== ptgesl (Microsomal prostaglandin E synthase 2) in Danio rerio [B0S751] ==

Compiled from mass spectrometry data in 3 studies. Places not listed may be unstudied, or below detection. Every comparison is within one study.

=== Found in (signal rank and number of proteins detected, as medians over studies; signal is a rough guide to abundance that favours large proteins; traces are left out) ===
ventricle; no. 590 of 5000 (1 study)
atrium; no. 830 of 5300 (1 study)
eye; no. 1200 of 2700 (1 study)
larva; no. 2300 of 6000 (1 study)